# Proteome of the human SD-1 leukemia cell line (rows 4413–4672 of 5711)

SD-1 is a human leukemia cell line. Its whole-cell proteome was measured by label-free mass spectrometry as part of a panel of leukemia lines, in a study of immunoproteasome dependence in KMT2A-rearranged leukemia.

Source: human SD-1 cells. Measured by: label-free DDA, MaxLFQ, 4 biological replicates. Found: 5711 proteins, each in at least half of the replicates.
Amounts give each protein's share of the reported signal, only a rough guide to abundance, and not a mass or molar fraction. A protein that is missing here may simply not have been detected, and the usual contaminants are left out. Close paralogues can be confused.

REL: 11 ppm; GCSAM: 11 ppm; NGLY1: 11 ppm; CD46: 11 ppm; PNKD: 11 ppm; MRPS33: 11 ppm; SLC35B2: 11 ppm; VTI1A: 11 ppm; ZFPL1: 11 ppm; GTSE1: 11 ppm, seen in 3 of 4; RWDD4: 11 ppm, seen in 3 of 4; RASGRP2: 11 ppm, seen in 2 of 4; TJAP1: 11 ppm; PTGR3: 11 ppm; TRAF4: 11 ppm; TBC1D9B: 10 ppm; ATE1: 10 ppm; HDHD3: 10 ppm; DCP1B: 10 ppm; MTCH1: 10 ppm; ZMYM4: 10 ppm; TRMT11: 10 ppm, seen in 3 of 4; SPG11: 10 ppm; ATP8A1: 10 ppm; THADA: 10 ppm.
MARCHF5: 10 ppm; GOSR2: 10 ppm; TRAT1: 10 ppm; TMEM161A: 10 ppm; IL2RG: 10 ppm; MTIF3: 10 ppm; RINT1: 10 ppm; PPCDC: 10 ppm; CCNH: 10 ppm; PTGR2: 10 ppm, seen in 3 of 4; GPD1L: 10 ppm; TMX4: 10 ppm; SDCBP: 10 ppm; UVRAG: 10 ppm; DAPP1: 10 ppm; PRKCI: 10 ppm; KIF1B: 10 ppm, seen in 3 of 4; WASH3P/WASH2P/WASHC1: 10 ppm; PTPN12: 10 ppm, seen in 3 of 4; ELMO2: 10 ppm; PARP2: 10 ppm; TMED1: 10 ppm; STEEP1: 10 ppm; WDR37: 10 ppm; ITGB3: 10 ppm.
HSD17B8: 10 ppm; NRF1: 10 ppm; PTPN13: 10 ppm; SLC35F6: 10 ppm, seen in 3 of 4; H6PD: 10 ppm; ERI3: 10 ppm; IGF2BP1: 10 ppm; FAM76B: 10 ppm, seen in 3 of 4; ADPRH: 10 ppm; TAF7: 10 ppm; GOLT1B: 10 ppm, seen in 2 of 4; B3GAT3: 10 ppm; CENPM: 10 ppm; SMN1: 10 ppm; SKA1: 10 ppm; NRM: 10 ppm; CHRAC1: 10 ppm; IRAK1: 10 ppm; SIRT6: 10 ppm; IBA57: 10 ppm; ZNF280C: 10 ppm; HAUS1: 10 ppm, seen in 3 of 4; SHANK3: 10 ppm, seen in 3 of 4; ASDURF: 10 ppm, seen in 3 of 4; CHMP3: 10 ppm, seen in 3 of 4.
IPCEF1: 10 ppm; ZHX2: 10 ppm; MED20: 10 ppm; PASK: 10 ppm; PDRG1: 10 ppm, seen in 3 of 4; NUP42: 10 ppm; MRPL33: 10 ppm; GTF2H1: 10 ppm; CLEC16A: 10 ppm, seen in 2 of 4; GTF2A2: 10 ppm; PPP2R5A: 10 ppm; DYNLT1: 10 ppm; IRAK3: 10 ppm; FNDC3A: 9.9 ppm; RRN3: 9.9 ppm; NSD3: 9.9 ppm; TRAPPC9: 9.9 ppm; MMAA: 9.9 ppm; GIPC1: 9.9 ppm; GGPS1: 9.9 ppm; GALK2: 9.9 ppm; NCK2: 9.9 ppm; GPCPD1: 9.9 ppm; MPRIP: 9.9 ppm; ABCC1: 9.9 ppm.
MMTAG2: 9.9 ppm; TRIT1: 9.9 ppm; APOBEC3F: 9.8 ppm; PRMT7: 9.8 ppm; AMFR: 9.8 ppm, seen in 3 of 4; PTPRA: 9.8 ppm; RPS6KA4: 9.8 ppm; MLST8: 9.8 ppm; SIL1: 9.8 ppm; NUFIP1: 9.8 ppm; TDRD3: 9.8 ppm; KATNA1: 9.8 ppm; NFIC: 9.8 ppm; CSNK1G2: 9.8 ppm; DCAKD: 9.8 ppm; PDF: 9.8 ppm; DEGS1: 9.8 ppm; GSTZ1: 9.8 ppm; ARID4B: 9.8 ppm; ZBTB8OS: 9.7 ppm; SCRN3: 9.7 ppm, seen in 2 of 4; TMEM167A: 9.7 ppm, seen in 3 of 4; ORMDL2: 9.7 ppm; METTL14: 9.7 ppm; ALDH5A1: 9.7 ppm.
USP25: 9.7 ppm; FCF1: 9.7 ppm; SLFN11: 9.7 ppm; TWF1: 9.7 ppm; PRAG1: 9.7 ppm; PBXIP1: 9.7 ppm, seen in 3 of 4; USP13: 9.7 ppm; C15orf40: 9.7 ppm; UBP1: 9.7 ppm; ZMYM2: 9.7 ppm; SMYD3: 9.7 ppm; HECTD4: 9.7 ppm; PDCD2: 9.6 ppm; BRD7: 9.6 ppm; MTMR14: 9.6 ppm; PDXP: 9.6 ppm; SERPINB9: 9.6 ppm; ZNF574: 9.6 ppm; ZNF346: 9.6 ppm; UBE2E1: 9.6 ppm, seen in 2 of 4; PARP10: 9.6 ppm; SLC20A1: 9.6 ppm; SLC25A46: 9.6 ppm; CDCA7L: 9.6 ppm; AGO1: 9.5 ppm.
PRPF18: 9.5 ppm; UCKL1: 9.5 ppm; BORCS5: 9.5 ppm; COMMD6: 9.5 ppm; PIK3C2B: 9.5 ppm; NT5E: 9.5 ppm, seen in 3 of 4; ORC6: 9.4 ppm; CASP4: 9.4 ppm, seen in 3 of 4; PURB: 9.4 ppm; PPOX: 9.4 ppm; CCNB2: 9.4 ppm; GRAP: 9.4 ppm; FOXJ3: 9.4 ppm, seen in 3 of 4; BLOC1S3: 9.4 ppm; PRRC2B: 9.4 ppm; HACL1: 9.4 ppm; C17orf75: 9.4 ppm; RSBN1: 9.4 ppm; TAF2: 9.4 ppm; PHC2: 9.3 ppm; TMEM192: 9.3 ppm; GRAMD1A: 9.3 ppm, seen in 3 of 4; SESN2: 9.3 ppm; MLLT1: 9.3 ppm; POLR2M: 9.3 ppm, seen in 3 of 4.
CMBL: 9.3 ppm; MRM2: 9.3 ppm; RASSF5: 9.3 ppm; RBM45: 9.3 ppm; CLMN: 9.3 ppm, seen in 3 of 4; PIK3C2A: 9.3 ppm, seen in 3 of 4; LRRC57: 9.3 ppm; CADM1: 9.2 ppm, seen in 2 of 4; DPY19L1: 9.2 ppm, seen in 3 of 4; HAUS6: 9.2 ppm; STX17: 9.2 ppm; GPATCH11: 9.2 ppm; STX6: 9.2 ppm; TBC1D24: 9.2 ppm; YIF1A: 9.2 ppm; CHCHD1: 9.2 ppm; ALG3: 9.2 ppm; NAXD: 9.1 ppm; PI4K2A: 9.1 ppm; CAPN12: 9.1 ppm, seen in 3 of 4; MBD1: 9.1 ppm; UXT: 9.1 ppm; PUS7L: 9.1 ppm; CWC25: 9.1 ppm; SKA3: 9.1 ppm.
CIB1: 9.1 ppm, seen in 3 of 4; CIZ1: 9.1 ppm; DVL2: 9.1 ppm; NKAP: 9.1 ppm; MED29: 9.1 ppm; TANK: 9.1 ppm; PTER: 9.1 ppm; TMEM245: 9.1 ppm; NF2: 9.1 ppm; RRP36: 9 ppm; MAPK1IP1L: 9 ppm, seen in 2 of 4; TOPBP1: 9 ppm; PMS1: 9 ppm; ANKS1A: 9 ppm; CD38: 9 ppm; TMEM87A: 9 ppm; RCOR3: 9 ppm; DPH1: 9 ppm; SLC5A6: 9 ppm; IFRD2: 9 ppm; CUEDC2: 9 ppm; SLC25A24: 9 ppm; MAFG: 9 ppm, seen in 3 of 4; NSMAF: 9 ppm; HS1BP3: 9 ppm, seen in 3 of 4.
STK38: 8.9 ppm; PLBD2: 8.9 ppm, seen in 3 of 4; RIPK2: 8.9 ppm; PCYOX1: 8.9 ppm; SRGN: 8.9 ppm; CASC3: 8.9 ppm; UNK: 8.8 ppm; TOP3A: 8.8 ppm; SLC35E1: 8.8 ppm; PSMG3: 8.8 ppm, seen in 3 of 4; MYLK: 8.8 ppm, seen in 3 of 4; CCNDBP1: 8.8 ppm; CLIC3: 8.8 ppm, seen in 3 of 4; UTP23: 8.8 ppm; POGLUT2: 8.8 ppm, seen in 3 of 4; NKTR: 8.8 ppm; HERC1: 8.8 ppm; PSMG4: 8.8 ppm; METTL5: 8.8 ppm, seen in 3 of 4; APOOL: 8.8 ppm; SETDB1: 8.8 ppm; AP1S2: 8.8 ppm; RBM15B: 8.7 ppm; CREG1: 8.7 ppm; ZNF593: 8.7 ppm.
COX18: 8.7 ppm; CACTIN: 8.7 ppm; PKMYT1: 8.7 ppm; FBXL6: 8.7 ppm; GNA11: 8.7 ppm; DAPK3: 8.7 ppm; ZNG1B: 8.7 ppm; TAF10: 8.7 ppm; ATP1B1: 8.7 ppm; PCIF1: 8.7 ppm.